Anti-GFP pull-downs from human HEK293T cells: GFP-tagged Arabidopsis SPP compared with GFP alone

HEK293T cells were transfected with either plain GFP or GFP fused to Arabidopsis stromal processing peptidase (SPP), a chloroplast metalloprotease that normally clips transit peptides from imported proteins. Both were immunoprecipitated with anti-GFP antibody. Comparing the two pull-downs separates proteins that associate with the SPP portion from those captured by GFP, antibody or beads.

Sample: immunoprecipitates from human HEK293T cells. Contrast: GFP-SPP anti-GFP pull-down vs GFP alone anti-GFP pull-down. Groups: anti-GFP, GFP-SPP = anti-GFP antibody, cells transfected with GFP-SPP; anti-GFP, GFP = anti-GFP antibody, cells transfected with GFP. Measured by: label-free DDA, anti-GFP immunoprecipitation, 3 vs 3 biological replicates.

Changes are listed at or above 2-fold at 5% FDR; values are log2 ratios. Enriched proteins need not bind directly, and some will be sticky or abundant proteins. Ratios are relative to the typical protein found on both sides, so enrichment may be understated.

Of 794 proteins compared, 35 were enriched.

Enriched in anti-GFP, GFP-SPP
RUN and FYVE domain-containing protein 1 (RUFY1): +4.8, 3/3 agree; EGFP-SPP: +4.5, 3/3 agree.

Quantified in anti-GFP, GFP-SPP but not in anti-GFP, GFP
RPS27: 3/3 replicates; CAAP1: 3/3 replicates; SMC1A: 3/3 replicates; HNRNPH2: 3/3 replicates; PFKL: 3/3 replicates; GNB2: 3/3 replicates; PHB1: 3/3 replicates; DDX24: 3/3 replicates; SLBP: 3/3 replicates; YWHAQ: 3/3 replicates; PSMD2: 3/3 replicates; CHLSN: 3/3 replicates; GLO1: 3/3 replicates.
PSMC4: 3/3 replicates; MTDH: 3/3 replicates; MRPL28: 3/3 replicates; LBR: 3/3 replicates; NUP88: 3/3 replicates; SMC3: 3/3 replicates; MDN1: 3/3 replicates; GTF3C5: 3/3 replicates; CEP250: 3/3 replicates; TUBG1/TUBG2: 3/3 replicates; RFC1: 3/3 replicates; KIF23: 3/3 replicates; PRDX6: 3/3 replicates.
COPG2: 3/3 replicates; HYOU1: 3/3 replicates; BICRAL: 3/3 replicates; NFAT5: 3/3 replicates; OSBPL11: 3/3 replicates; ATXN2: 3/3 replicates; NOM1: 3/3 replicates.

RUFY1, a RUN and FYVE domain protein linked to endosomes, has the highest measured ratio with the SPP fusion, even above the bait itself. The proteins found only with the SPP fusion come from unrelated compartments, such as ribosome, cohesin, mitochondria and proteasome. These should be treated as tentative.